PF3D7_1448000 U3 small nucleolar RNA-associated protein 12, putative in Plasmodium falciparum

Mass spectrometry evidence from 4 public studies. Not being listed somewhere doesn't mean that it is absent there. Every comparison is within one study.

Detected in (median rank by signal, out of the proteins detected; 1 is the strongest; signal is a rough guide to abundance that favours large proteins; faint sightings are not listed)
• cultured cells | rank 1600 of 3800 (2 studies, 1300 to 1900)
• gametocytes | rank 1700 of 4300 (1 study)
• asexual blood stage (Plasmodium falciparum with Homo sapiens) | rank 2400 of 5900 (1 study)
• cultured cells (Plasmodium falciparum with Homo sapiens) | rank 1800 of 2600 (1 study)